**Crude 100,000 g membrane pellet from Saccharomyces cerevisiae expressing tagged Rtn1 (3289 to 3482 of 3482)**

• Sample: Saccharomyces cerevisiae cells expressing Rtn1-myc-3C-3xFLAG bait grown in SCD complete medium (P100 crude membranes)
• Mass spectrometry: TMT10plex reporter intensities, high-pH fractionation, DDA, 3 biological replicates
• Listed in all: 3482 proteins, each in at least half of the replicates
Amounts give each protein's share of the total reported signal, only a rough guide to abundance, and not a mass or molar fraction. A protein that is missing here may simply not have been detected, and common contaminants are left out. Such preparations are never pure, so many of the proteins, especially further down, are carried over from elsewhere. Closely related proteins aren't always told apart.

{"Rank": 3289, "Gene name": "CAC2", "Description": "Chromatin assembly factor 1 subunit B", "Amount (ppm)": 18, "Known location": "nucleus"}
{"Rank": 3290, "Gene name": "MTC2", "Description": "Maintenance of telomere capping protein 2", "Amount (ppm)": 18, "Known location": ""}
{"Rank": 3291, "Gene name": "GTR2", "Description": "GTP-binding protein GTR2", "Amount (ppm)": 18, "Known location": "vacuole"}
{"Rank": 3292, "Gene name": "FAA2", "Description": "Long-chain-fatty-acid--CoA ligase 2", "Amount (ppm)": 18, "Known location": "cytoplasm and peroxisome"}
{"Rank": 3293, "Gene name": "MAF1", "Description": "Repressor of RNA polymerase III transcription MAF1", "Amount (ppm)": 18, "Known location": "cytoplasm and nucleus"}
{"Rank": 3294, "Gene name": "RRD2", "Description": "Serine/threonine-protein phosphatase 2A activator 2", "Amount (ppm)": 18, "Known location": "cytoplasm"}
{"Rank": 3295, "Gene name": "RAD7", "Description": "DNA repair protein RAD7", "Amount (ppm)": 18, "Known location": ""}
{"Rank": 3296, "Gene name": "KAR1", "Description": "Cell division control protein KAR1", "Amount (ppm)": 18, "Known location": "cytoplasm and cytoskeleton"}
{"Rank": 3297, "Gene name": "ASH1", "Description": "Transcriptional regulatory protein ASH1", "Amount (ppm)": 18, "Known location": "nucleus"}
{"Rank": 3298, "Gene name": "LAG2", "Description": "Cullin-associated NEDD8-dissociated protein 1 homolog", "Amount (ppm)": 18, "Known location": ""}
{"Rank": 3299, "Gene name": "HNT2", "Description": "Bis(5'-adenosyl)-triphosphatase", "Amount (ppm)": 17, "Known location": "cytoplasm and nucleus"}
{"Rank": 3300, "Gene name": "YKR078W", "Description": "Uncharacterized protein YKR078W", "Amount (ppm)": 17, "Known location": ""}
{"Rank": 3301, "Gene name": "HSU1", "Description": "Homocysteine/cysteine synthase", "Amount (ppm)": 17, "Known location": "cytoplasm"}
{"Rank": 3302, "Gene name": "FCP1", "Description": "RNA polymerase II subunit A C-terminal domain phosphatase", "Amount (ppm)": 17, "Known location": "nucleus"}
{"Rank": 3303, "Gene name": "DGK1", "Description": "CTP-dependent diacylglycerol kinase 1", "Amount (ppm)": 17, "Known location": "endoplasmic reticulum and nucleus"}
{"Rank": 3304, "Gene name": "IES3", "Description": "Ino eighty subunit 3", "Amount (ppm)": 17, "Known location": "nucleus"}
{"Rank": 3305, "Gene name": "GAT1", "Description": "Transcriptional regulatory protein GAT1", "Amount (ppm)": 17, "Known location": "nucleus"}
{"Rank": 3306, "Gene name": "MZM1", "Description": "Mitochondrial zinc maintenance protein 1, mitochondrial", "Amount (ppm)": 17, "Known location": "mitochondrion"}
{"Rank": 3307, "Gene name": "MET2", "Description": "Homoserine O-acetyltransferase", "Amount (ppm)": 17, "Known location": "cytoplasm"}
{"Rank": 3308, "Gene name": "CSH1", "Description": "Mannosyl phosphorylinositol ceramide synthase CSH1", "Amount (ppm)": 17, "Known location": "vacuole"}
{"Rank": 3309, "Gene name": "PRP18", "Description": "Pre-mRNA-splicing factor 18", "Amount (ppm)": 17, "Known location": "nucleus"}
{"Rank": 3310, "Gene name": "CIN4", "Description": "GTP-binding protein CIN4", "Amount (ppm)": 17, "Known location": ""}
{"Rank": 3311, "Gene name": "PET191", "Description": "Mitochondrial protein PET191", "Amount (ppm)": 17, "Known location": "mitochondrion"}
{"Rank": 3312, "Gene name": "HAT2", "Description": "Histone acetyltransferase type B subunit 2", "Amount (ppm)": 17, "Known location": "cytoplasm and nucleus"}
{"Rank": 3313, "Gene name": "YFR018C", "Description": "Uncharacterized protein YFR018C", "Amount (ppm)": 17, "Known location": ""}
{"Rank": 3314, "Gene name": "CDC45", "Description": "Cell division control protein 45", "Amount (ppm)": 17, "Known location": "nucleus"}
{"Rank": 3315, "Gene name": "ECM4", "Description": "Glutathione S-transferase omega-like 2", "Amount (ppm)": 17, "Known location": "cytoplasm"}
{"Rank": 3316, "Gene name": "YIR035C", "Description": "Uncharacterized oxidoreductase YIR035C", "Amount (ppm)": 17, "Known location": ""}
{"Rank": 3317, "Gene name": "YNL058C", "Description": "Vacuolar membrane protein YNL058C", "Amount (ppm)": 17, "Known location": "vacuole"}
{"Rank": 3318, "Gene name": "THI80", "Description": "Thiamine pyrophosphokinase", "Amount (ppm)": 17, "Known location": ""}
{"Rank": 3319, "Gene name": "WTM2", "Description": "Transcriptional modulator WTM2", "Amount (ppm)": 17, "Known location": ""}
{"Rank": 3320, "Gene name": "VPS72", "Description": "Vacuolar protein sorting-associated protein 72", "Amount (ppm)": 17, "Known location": "nucleus"}
{"Rank": 3321, "Gene name": "NTO1", "Description": "NuA3 HAT complex component NTO1", "Amount (ppm)": 17, "Known location": "cytoplasm and nucleus"}
{"Rank": 3322, "Gene name": "MRPL49", "Description": "Large ribosomal subunit protein bL21m", "Amount (ppm)": 17, "Known location": "mitochondrion"}
{"Rank": 3323, "Gene name": "RIM15", "Description": "Serine/threonine-protein kinase RIM15", "Amount (ppm)": 17, "Known location": "cytoplasm and nucleus"}
{"Rank": 3324, "Gene name": "CMC1", "Description": "COX assembly mitochondrial protein", "Amount (ppm)": 17, "Known location": "mitochondrion"}
{"Rank": 3325, "Gene name": "RUP1", "Description": "UBA domain-containing protein RUP1", "Amount (ppm)": 17, "Known location": "cytoplasm and nucleus"}
{"Rank": 3326, "Gene name": "ACF2", "Description": "Glucan endo-1,3-beta-D-glucosidase 2", "Amount (ppm)": 16, "Known location": "cytoplasm"}
{"Rank": 3327, "Gene name": "ZPS1", "Description": "Protein ZPS1", "Amount (ppm)": 16, "Known location": ""}
{"Rank": 3328, "Gene name": "HPM1", "Description": "Histidine protein methyltransferase 1", "Amount (ppm)": 16, "Known location": "cytoplasm and nucleus"}
{"Rank": 3329, "Gene name": "AIM20", "Description": "Altered inheritance of mitochondria protein 20", "Amount (ppm)": 16, "Known location": "vacuole"}
{"Rank": 3330, "Gene name": "HIF1", "Description": "HAT1-interacting factor 1", "Amount (ppm)": 16, "Known location": "nucleus"}
{"Rank": 3331, "Gene name": "SRO77", "Description": "Lethal(2) giant larvae protein homolog SRO77", "Amount (ppm)": 16, "Known location": ""}
{"Rank": 3332, "Gene name": "IRC25", "Description": "Proteasome chaperone 3", "Amount (ppm)": 16, "Known location": ""}
{"Rank": 3333, "Gene name": "RPB7", "Description": "DNA-directed RNA polymerase II subunit RPB7", "Amount (ppm)": 16, "Known location": "nucleus and cytoplasm"}
{"Rank": 3334, "Gene name": "ARF3", "Description": "ADP-ribosylation factor 3", "Amount (ppm)": 16, "Known location": "Golgi"}
{"Rank": 3335, "Gene name": "URH1", "Description": "Uridine nucleosidase", "Amount (ppm)": 16, "Known location": "cytoplasm and nucleus"}
{"Rank": 3336, "Gene name": "MRX10", "Description": "MIOREX complex component 10", "Amount (ppm)": 16, "Known location": "mitochondrion"}
{"Rank": 3337, "Gene name": "NGL1", "Description": "RNA exonuclease NGL1", "Amount (ppm)": 16, "Known location": "mitochondrion"}
{"Rank": 3338, "Gene name": "MMS2", "Description": "Ubiquitin-conjugating enzyme variant MMS2", "Amount (ppm)": 16, "Known location": ""}
{"Rank": 3339, "Gene name": "YLR126C", "Description": "Putative glutamine amidotransferase YLR126C", "Amount (ppm)": 16, "Known location": "cytoplasm"}
{"Rank": 3340, "Gene name": "MIT1", "Description": "Transcriptional regulator MIT1", "Amount (ppm)": 16, "Known location": "cytoplasm and nucleus"}
{"Rank": 3341, "Gene name": "NIT2", "Description": "Deaminated glutathione amidase", "Amount (ppm)": 16, "Known location": "cytoplasm and mitochondrion"}
{"Rank": 3342, "Gene name": "RRN5", "Description": "RNA polymerase I-specific transcription initiation factor RRN5", "Amount (ppm)": 16, "Known location": "nucleus and nucleolus"}
{"Rank": 3343, "Gene name": "UGA3", "Description": "Transcriptional activator protein UGA3", "Amount (ppm)": 16, "Known location": "nucleus"}
{"Rank": 3344, "Gene name": "AMN1", "Description": "Antagonist of mitotic exit network protein 1", "Amount (ppm)": 16, "Known location": "cytoplasm and nucleus"}
{"Rank": 3345, "Gene name": "SOK2", "Description": "Protein SOK2", "Amount (ppm)": 16, "Known location": "nucleus"}
{"Rank": 3346, "Gene name": "MET1", "Description": "Uroporphyrinogen-III C-methyltransferase", "Amount (ppm)": 15, "Known location": ""}
{"Rank": 3347, "Gene name": "ATG7", "Description": "Ubiquitin-like modifier-activating enzyme ATG7", "Amount (ppm)": 15, "Known location": "cytoplasm and preautophagosomal structure"}
{"Rank": 3348, "Gene name": "ENA1", "Description": "Sodium/potassium exporting P-type ATPase 1", "Amount (ppm)": 15, "Known location": "cell membrane"}
{"Rank": 3349, "Gene name": "YMR114C", "Description": "Abasic site processing protein YMR114C", "Amount (ppm)": 15, "Known location": "chromosome"}
{"Rank": 3350, "Gene name": "PRP3", "Description": "U4/U6 small nuclear ribonucleoprotein PRP3", "Amount (ppm)": 15, "Known location": "nucleus"}
{"Rank": 3351, "Gene name": "IDS2", "Description": "IME2-dependent-signaling protein", "Amount (ppm)": 15, "Known location": ""}
{"Rank": 3352, "Gene name": "ERP6", "Description": "Protein ERP6", "Amount (ppm)": 15, "Known location": "endoplasmic reticulum"}
{"Rank": 3353, "Gene name": "IFM1", "Description": "Translation initiation factor IF-2, mitochondrial", "Amount (ppm)": 15, "Known location": "mitochondrion"}
{"Rank": 3354, "Gene name": "PPS1", "Description": "Dual specificity protein phosphatase PPS1", "Amount (ppm)": 15, "Known location": ""}
{"Rank": 3355, "Gene name": "SPT14", "Description": "Phosphatidylinositol N-acetylglucosaminyltransferase GPI3 subunit", "Amount (ppm)": 15, "Known location": "endoplasmic reticulum"}
{"Rank": 3356, "Gene name": "PBY1", "Description": "Probable tubulin--tyrosine ligase PBY1", "Amount (ppm)": 15, "Known location": "cytoplasm and p-body"}
{"Rank": 3357, "Gene name": "FMP30", "Description": "N-acyl-phosphatidylethanolamine-hydrolyzing phospholipase D, mitochondrial", "Amount (ppm)": 15, "Known location": "mitochondrion"}
{"Rank": 3358, "Gene name": "YLR177W", "Description": "Uncharacterized protein YLR177W", "Amount (ppm)": 15, "Known location": "cytoplasm"}
{"Rank": 3359, "Gene name": "ELG1", "Description": "Telomere length regulation protein ELG1", "Amount (ppm)": 15, "Known location": "nucleus and chromosome"}
{"Rank": 3360, "Gene name": "SEN2", "Description": "tRNA-splicing endonuclease subunit SEN2", "Amount (ppm)": 15, "Known location": "nucleus and endomembrane system"}
{"Rank": 3361, "Gene name": "RNH201", "Description": "Ribonuclease H2 subunit A", "Amount (ppm)": 15, "Known location": "cytoplasm and nucleus"}
{"Rank": 3362, "Gene name": "KIP2", "Description": "Kinesin-like protein KIP2", "Amount (ppm)": 15, "Known location": "cytoplasm and cytoskeleton"}
{"Rank": 3363, "Gene name": "COG1", "Description": "Conserved oligomeric Golgi complex subunit 1", "Amount (ppm)": 15, "Known location": "Golgi"}
{"Rank": 3364, "Gene name": "BOR1", "Description": "Boron transporter 1", "Amount (ppm)": 15, "Known location": "cell membrane and vacuole"}
{"Rank": 3365, "Gene name": "MET8", "Description": "Siroheme biosynthesis protein MET8", "Amount (ppm)": 15, "Known location": ""}
{"Rank": 3366, "Gene name": "EFM2", "Description": "Protein-lysine N-methyltransferase EFM2", "Amount (ppm)": 15, "Known location": "cytoplasm"}
{"Rank": 3367, "Gene name": "TBF1", "Description": "Protein TBF1", "Amount (ppm)": 15, "Known location": "nucleus and chromosome"}
{"Rank": 3368, "Gene name": "YHR202W", "Description": "Uncharacterized protein YHR202W", "Amount (ppm)": 15, "Known location": "vacuole"}
{"Rank": 3369, "Gene name": "TIM10", "Description": "Mitochondrial import inner membrane translocase subunit TIM10", "Amount (ppm)": 15, "Known location": "mitochondrion"}
{"Rank": 3370, "Gene name": "ALG14", "Description": "UDP-N-acetylglucosamine transferase subunit ALG14", "Amount (ppm)": 14, "Known location": "endoplasmic reticulum and nucleus"}
{"Rank": 3371, "Gene name": "UFO1", "Description": "Ubiquitin ligase complex F-box protein UFO1", "Amount (ppm)": 14, "Known location": ""}
{"Rank": 3372, "Gene name": "PRP38", "Description": "Pre-mRNA-splicing factor 38", "Amount (ppm)": 14, "Known location": "nucleus"}
{"Rank": 3373, "Gene name": "YGR127W", "Description": "Uncharacterized protein YGR127W", "Amount (ppm)": 14, "Known location": ""}
{"Rank": 3374, "Gene name": "ENV7", "Description": "Serine/threonine-protein kinase ENV7", "Amount (ppm)": 14, "Known location": "vacuole"}
{"Rank": 3375, "Gene name": "FDC1", "Description": "Ferulic acid decarboxylase 1", "Amount (ppm)": 14, "Known location": "cytoplasm"}
{"Rank": 3376, "Gene name": "APM2", "Description": "Adaptin medium chain homolog APM2", "Amount (ppm)": 14, "Known location": "Golgi and early endosome membrane"}
{"Rank": 3377, "Gene name": "MOB2", "Description": "CBK1 kinase activator protein MOB2", "Amount (ppm)": 14, "Known location": "nucleus and cytoplasm"}
{"Rank": 3378, "Gene name": "MCM21", "Description": "Inner kinetochore subunit MCM21", "Amount (ppm)": 14, "Known location": "nucleus and chromosome"}
{"Rank": 3379, "Gene name": "YJL206C", "Description": "Putative transcriptional regulatory protein YJL206C", "Amount (ppm)": 14, "Known location": "nucleus"}
{"Rank": 3380, "Gene name": "YLR036C", "Description": "Uncharacterized protein YLR036C", "Amount (ppm)": 14, "Known location": "membrane"}
{"Rank": 3381, "Gene name": "PIN3", "Description": "[PSI+] inducibility protein 3", "Amount (ppm)": 14, "Known location": "cytoplasm and nucleus"}
{"Rank": 3382, "Gene name": "BAR1", "Description": "Barrierpepsin", "Amount (ppm)": 14, "Known location": "secreted"}
{"Rank": 3383, "Gene name": "SOL1", "Description": "6-phosphogluconolactonase-like protein 1", "Amount (ppm)": 14, "Known location": "cytoplasm and nucleus"}
{"Rank": 3384, "Gene name": "YHL018W", "Description": "Putative pterin-4-alpha-carbinolamine dehydratase", "Amount (ppm)": 14, "Known location": ""}
{"Rank": 3385, "Gene name": "APN2", "Description": "DNA-(apurinic or apyrimidinic site) endonuclease 2", "Amount (ppm)": 14, "Known location": "nucleus"}
{"Rank": 3386, "Gene name": "MHF1", "Description": "Inner kinetochore subunit MHF1", "Amount (ppm)": 14, "Known location": ""}
{"Rank": 3387, "Gene name": "YBR085C-A", "Description": "Uncharacterized protein YBR085C-A", "Amount (ppm)": 14, "Known location": "cytoplasm and nucleus"}
{"Rank": 3388, "Gene name": "ATS1", "Description": "Protein KTI13", "Amount (ppm)": 14, "Known location": "cytoplasm"}
{"Rank": 3389, "Gene name": "RAM1", "Description": "Protein farnesyltransferase subunit beta", "Amount (ppm)": 14, "Known location": "cytoplasm"}
{"Rank": 3390, "Gene name": "MIX23", "Description": "Mitochondrial intermembrane space cysteine motif-containing protein MIX23", "Amount (ppm)": 14, "Known location": "mitochondrion"}
{"Rank": 3391, "Gene name": "FRE8", "Description": "Probable ferric reductase transmembrane component 8", "Amount (ppm)": 13, "Known location": "membrane"}
{"Rank": 3392, "Gene name": "YKL133C", "Description": "Protein MRG3-like", "Amount (ppm)": 13, "Known location": "membrane"}
{"Rank": 3393, "Gene name": "PRP4", "Description": "U4/U6 small nuclear ribonucleoprotein PRP4", "Amount (ppm)": 13, "Known location": "nucleus"}
{"Rank": 3394, "Gene name": "DIA4", "Description": "Serine--tRNA ligase, mitochondrial", "Amount (ppm)": 13, "Known location": "mitochondrion"}
{"Rank": 3395, "Gene name": "CCW14", "Description": "Covalently-linked cell wall protein 14", "Amount (ppm)": 13, "Known location": "secreted and cell wall"}
{"Rank": 3396, "Gene name": "YET2", "Description": "Endoplasmic reticulum transmembrane protein 2", "Amount (ppm)": 13, "Known location": "endoplasmic reticulum"}
{"Rank": 3397, "Gene name": "MCH4", "Description": "Probable transporter MCH4", "Amount (ppm)": 13, "Known location": "membrane"}
{"Rank": 3398, "Gene name": "PIB1", "Description": "E3 ubiquitin-protein ligase PIB1", "Amount (ppm)": 13, "Known location": "endosome membrane and vacuole"}
{"Rank": 3399, "Gene name": "LSM5", "Description": "LSM complex subunit LSM5", "Amount (ppm)": 13, "Known location": "nucleus and nucleolus"}
{"Rank": 3400, "Gene name": "RHB1", "Description": "GTP-binding protein RHB1", "Amount (ppm)": 13, "Known location": "cell membrane"}
{"Rank": 3401, "Gene name": "RET3", "Description": "Coatomer subunit zeta", "Amount (ppm)": 13, "Known location": "cytoplasm and Golgi"}
{"Rank": 3402, "Gene name": "MUS81", "Description": "Crossover junction endonuclease MUS81", "Amount (ppm)": 13, "Known location": "nucleus"}
{"Rank": 3403, "Gene name": "TRZ1", "Description": "Ribonuclease Z", "Amount (ppm)": 13, "Known location": "cytoplasm and nucleus"}
{"Rank": 3404, "Gene name": "ARG81", "Description": "Arginine metabolism regulation protein II", "Amount (ppm)": 13, "Known location": "cytoplasm and nucleus"}
{"Rank": 3405, "Gene name": "RFA2", "Description": "Replication factor A protein 2", "Amount (ppm)": 13, "Known location": "nucleus"}
{"Rank": 3406, "Gene name": "DUS4", "Description": "tRNA-dihydrouridine(20a/20b) synthase [NAD(P)+]", "Amount (ppm)": 13, "Known location": ""}
{"Rank": 3407, "Gene name": "VPS28", "Description": "Vacuolar protein sorting-associated protein 28", "Amount (ppm)": 13, "Known location": "cytoplasm and endosome"}
{"Rank": 3408, "Gene name": "YLR345W", "Description": "Putative 6-phosphofructo-2-kinase/fructose-2,6-bisphosphatase YLR345W", "Amount (ppm)": 13, "Known location": "cytoplasm"}
{"Rank": 3409, "Gene name": "NIS1", "Description": "Protein NIS1", "Amount (ppm)": 13, "Known location": "bud neck and cytoplasm"}
{"Rank": 3410, "Gene name": "GON7", "Description": "EKC/KEOPS complex subunit GON7", "Amount (ppm)": 13, "Known location": "nucleus and chromosome"}
{"Rank": 3411, "Gene name": "FAU1", "Description": "5-formyltetrahydrofolate cyclo-ligase", "Amount (ppm)": 12, "Known location": "mitochondrion"}
{"Rank": 3412, "Gene name": "GPI1", "Description": "Phosphatidylinositol N-acetylglucosaminyltransferase subunit GPI1", "Amount (ppm)": 12, "Known location": "membrane"}
{"Rank": 3413, "Gene name": "YLR149C", "Description": "Uncharacterized protein YLR149C", "Amount (ppm)": 12, "Known location": ""}
{"Rank": 3414, "Gene name": "YLF2", "Description": "Obg-like ATPase homolog", "Amount (ppm)": 12, "Known location": "mitochondrion"}
{"Rank": 3415, "Gene name": "LCL3", "Description": "Probable endonuclease LCL3", "Amount (ppm)": 12, "Known location": "mitochondrion and membrane"}
{"Rank": 3416, "Gene name": "YDL012C", "Description": "Lipid-anchored protein YDL012C", "Amount (ppm)": 12, "Known location": "cell membrane"}
{"Rank": 3417, "Gene name": "YBP2", "Description": "YAP1-binding protein 2", "Amount (ppm)": 12, "Known location": "cytoplasm"}
{"Rank": 3418, "Gene name": "YAE1", "Description": "Protein YAE1", "Amount (ppm)": 12, "Known location": "cytoplasm and nucleus"}
{"Rank": 3419, "Gene name": "GRS2", "Description": "Glycine--tRNA ligase 2", "Amount (ppm)": 12, "Known location": "cytoplasm"}
{"Rank": 3420, "Gene name": "RTG3", "Description": "Retrograde regulation protein 3", "Amount (ppm)": 12, "Known location": "nucleus"}
{"Rank": 3421, "Gene name": "YDR090C", "Description": "Uncharacterized membrane protein YDR090C", "Amount (ppm)": 12, "Known location": "cell membrane"}
{"Rank": 3422, "Gene name": "MSA1", "Description": "G1-specific transcription factors activator MSA1", "Amount (ppm)": 12, "Known location": ""}
{"Rank": 3423, "Gene name": "BNA7", "Description": "Kynurenine formamidase", "Amount (ppm)": 12, "Known location": ""}
{"Rank": 3424, "Gene name": "RRG1", "Description": "Required for respiratory growth protein 1, mitochondrial", "Amount (ppm)": 12, "Known location": "mitochondrion"}
{"Rank": 3425, "Gene name": "FAP1", "Description": "FKBP12-associated protein 1", "Amount (ppm)": 11, "Known location": "cytoplasm and nucleus"}
{"Rank": 3426, "Gene name": "AZF1", "Description": "Transcription factor AZF1", "Amount (ppm)": 11, "Known location": "nucleus and cytoplasm"}
{"Rank": 3427, "Gene name": "YOR111W", "Description": "dTTP/UTP pyrophosphatase", "Amount (ppm)": 11, "Known location": "cytoplasm"}
{"Rank": 3428, "Gene name": "YPI1", "Description": "Type 1 phosphatases regulator YPI1", "Amount (ppm)": 11, "Known location": "nucleus"}
{"Rank": 3429, "Gene name": "PTR3", "Description": "SPS-sensor component PTR3", "Amount (ppm)": 11, "Known location": "cell membrane"}
{"Rank": 3430, "Gene name": "HIS2", "Description": "Histidinol-phosphatase", "Amount (ppm)": 11, "Known location": ""}
{"Rank": 3431, "Gene name": "ATG34", "Description": "Autophagy-related protein 34", "Amount (ppm)": 11, "Known location": "preautophagosomal structure membrane"}
{"Rank": 3432, "Gene name": "RDS2", "Description": "Regulator of drug sensitivity 2", "Amount (ppm)": 11, "Known location": "cytoplasm and nucleus"}
{"Rank": 3433, "Gene name": "IZH4", "Description": "ADIPOR-like receptor IZH4", "Amount (ppm)": 11, "Known location": "endoplasmic reticulum"}
{"Rank": 3434, "Gene name": "BUD32", "Description": "EKC/KEOPS complex subunit BUD32", "Amount (ppm)": 11, "Known location": "cytoplasm and nucleus"}
{"Rank": 3435, "Gene name": "SMP3", "Description": "GPI mannosyltransferase 4", "Amount (ppm)": 11, "Known location": "endoplasmic reticulum"}
{"Rank": 3436, "Gene name": "DUS1", "Description": "tRNA-dihydrouridine(16/17) synthase [NAD(P)(+)]", "Amount (ppm)": 10, "Known location": ""}
{"Rank": 3437, "Gene name": "VPS36", "Description": "Vacuolar protein-sorting-associated protein 36", "Amount (ppm)": 10, "Known location": "cytoplasm and endosome membrane"}
{"Rank": 3438, "Gene name": "CIK1", "Description": "Spindle pole body-associated protein CIK1", "Amount (ppm)": 9.9, "Known location": "nucleus and cytoplasm"}
{"Rank": 3439, "Gene name": "TUS1", "Description": "Rho1 guanine nucleotide exchange factor TUS1", "Amount (ppm)": 9.9, "Known location": ""}
{"Rank": 3440, "Gene name": "YIL055C", "Description": "Uncharacterized protein YIL055C", "Amount (ppm)": 9.9, "Known location": ""}
{"Rank": 3441, "Gene name": "MHF2", "Description": "Inner kinetochore subunit MHF2", "Amount (ppm)": 9.8, "Known location": ""}
{"Rank": 3442, "Gene name": "GLD1", "Description": "Golgi/endosome-localized DSC protein 1", "Amount (ppm)": 9.8, "Known location": "Golgi and endosome membrane"}
{"Rank": 3443, "Gene name": "YOL075C", "Description": "Uncharacterized ABC transporter ATP-binding protein/permease YOL075C", "Amount (ppm)": 9.8, "Known location": "membrane"}
{"Rank": 3444, "Gene name": "YOL036W", "Description": "Uncharacterized protein YOL036W", "Amount (ppm)": 9.7, "Known location": ""}
{"Rank": 3445, "Gene name": "OXR1", "Description": "Oxidation resistance protein 1", "Amount (ppm)": 9.6, "Known location": "mitochondrion"}
{"Rank": 3446, "Gene name": "MDM32", "Description": "Mitochondrial distribution and morphology protein 32", "Amount (ppm)": 9.6, "Known location": "mitochondrion"}
{"Rank": 3447, "Gene name": "OCA1", "Description": "Putative tyrosine-protein phosphatase OCA1", "Amount (ppm)": 9.6, "Known location": "cytoplasm"}
{"Rank": 3448, "Gene name": "SAF1", "Description": "SCF-associated factor 1", "Amount (ppm)": 9.6, "Known location": ""}
{"Rank": 3449, "Gene name": "STB2", "Description": "Protein STB2", "Amount (ppm)": 9.5, "Known location": ""}
{"Rank": 3450, "Gene name": "YOR022C", "Description": "Probable phospholipase YOR022C, mitochondrial", "Amount (ppm)": 9.5, "Known location": "mitochondrion"}
{"Rank": 3451, "Gene name": "DLS1", "Description": "Protein DLS1", "Amount (ppm)": 9.5, "Known location": "nucleus"}
{"Rank": 3452, "Gene name": "SDC1", "Description": "COMPASS component SDC1", "Amount (ppm)": 9.5, "Known location": "nucleus"}
{"Rank": 3453, "Gene name": "AEP3", "Description": "ATPase expression protein 3", "Amount (ppm)": 9.5, "Known location": "mitochondrion"}
{"Rank": 3454, "Gene name": "TRM11", "Description": "tRNA (guanine(10)-N(2))-methyltransferase", "Amount (ppm)": 9.2, "Known location": "cytoplasm"}
{"Rank": 3455, "Gene name": "THI6", "Description": "Thiamine biosynthetic bifunctional enzyme", "Amount (ppm)": 8.9, "Known location": ""}
{"Rank": 3456, "Gene name": "TEX1", "Description": "Protein TEX1", "Amount (ppm)": 8.8, "Known location": "nucleus"}
{"Rank": 3457, "Gene name": "SNT309", "Description": "Pre-mRNA-splicing factor SNT309", "Amount (ppm)": 8.8, "Known location": "nucleus"}
{"Rank": 3458, "Gene name": "SRN2", "Description": "Protein SRN2", "Amount (ppm)": 8.8, "Known location": "cytoplasm and endosome"}
{"Rank": 3459, "Gene name": "YHR122W", "Description": "MIP18 family protein YHR122W", "Amount (ppm)": 8.1, "Known location": ""}
{"Rank": 3460, "Gene name": "HSP30", "Description": "30 kDa heat shock protein", "Amount (ppm)": 8.1, "Known location": "membrane"}
{"Rank": 3461, "Gene name": "UPC2", "Description": "Sterol uptake control protein 2", "Amount (ppm)": 8, "Known location": "nucleus"}
{"Rank": 3462, "Gene name": "CIN1", "Description": "Chromosome instability protein 1", "Amount (ppm)": 8, "Known location": ""}
{"Rank": 3463, "Gene name": "GLG2", "Description": "Glycogenin-2", "Amount (ppm)": 7.8, "Known location": "cytoplasm and vacuole"}
{"Rank": 3464, "Gene name": "CCZ1", "Description": "Vacuolar fusion protein CCZ1", "Amount (ppm)": 7.7, "Known location": "endosome and multivesicular body membrane"}
{"Rank": 3465, "Gene name": "AAR2", "Description": "A1 cistron-splicing factor AAR2", "Amount (ppm)": 7.7, "Known location": "cytoplasm and nucleus"}
{"Rank": 3466, "Gene name": "RGT2", "Description": "High glucose sensor RGT2", "Amount (ppm)": 7.6, "Known location": "cell membrane"}
{"Rank": 3467, "Gene name": "SIP2", "Description": "SNF1 protein kinase subunit beta-2", "Amount (ppm)": 7.6, "Known location": "cytoplasm and cell membrane"}
{"Rank": 3468, "Gene name": "MRPL44", "Description": "Large ribosomal subunit protein mL53", "Amount (ppm)": 7.6, "Known location": "mitochondrion"}
{"Rank": 3469, "Gene name": "GPI11", "Description": "Glycosylphosphatidylinositol anchor biosynthesis protein 11", "Amount (ppm)": 7.6, "Known location": "endoplasmic reticulum"}
{"Rank": 3470, "Gene name": "YGL242C", "Description": "Ankyrin repeat-containing protein YGL242C", "Amount (ppm)": 7.5, "Known location": ""}
{"Rank": 3471, "Gene name": "YDR461C-A", "Description": "Uncharacterized protein YDR461C-A", "Amount (ppm)": 7.5, "Known location": ""}
{"Rank": 3472, "Gene name": "UBP16", "Description": "Ubiquitin carboxyl-terminal hydrolase 16", "Amount (ppm)": 7.3, "Known location": ""}
{"Rank": 3473, "Gene name": "DSE4", "Description": "Glucan endo-1,3-beta-D-glucosidase 1", "Amount (ppm)": 6.9, "Known location": "secreted and cell wall"}
{"Rank": 3474, "Gene name": "RAD4", "Description": "DNA repair protein RAD4", "Amount (ppm)": 6.8, "Known location": "cytoplasm and nucleus"}
{"Rank": 3475, "Gene name": "RAD51", "Description": "DNA repair protein RAD51", "Amount (ppm)": 6.3, "Known location": "nucleus and chromosome"}
{"Rank": 3476, "Gene name": "NKP1", "Description": "Inner kinetochore subunit NKP1", "Amount (ppm)": 6.2, "Known location": "nucleus and chromosome"}
{"Rank": 3477, "Gene name": "RAM2", "Description": "Protein farnesyltransferase/geranylgeranyltransferase type-1 subunit alpha", "Amount (ppm)": 6.2, "Known location": "cytoplasm"}
{"Rank": 3478, "Gene name": "PHA2", "Description": "Probable prephenate dehydratase", "Amount (ppm)": 6.1, "Known location": "cytoplasm"}
{"Rank": 3479, "Gene name": "BET2", "Description": "Geranylgeranyl transferase type-2 subunit beta", "Amount (ppm)": 4.1, "Known location": ""}
{"Rank": 3480, "Gene name": "YDR391C", "Description": "Uncharacterized protein YDR391C", "Amount (ppm)": 4, "Known location": "cytoplasm and nucleus"}
{"Rank": 3481, "Gene name": "SPC1", "Description": "Signal peptidase complex subunit 1", "Amount (ppm)": 3.5, "Known location": "endoplasmic reticulum"}
{"Rank": 3482, "Gene name": "IWR1", "Description": "RNA polymerase II nuclear localization protein IWR1", "Amount (ppm)": 3.2, "Known location": "cytoplasm and nucleus"}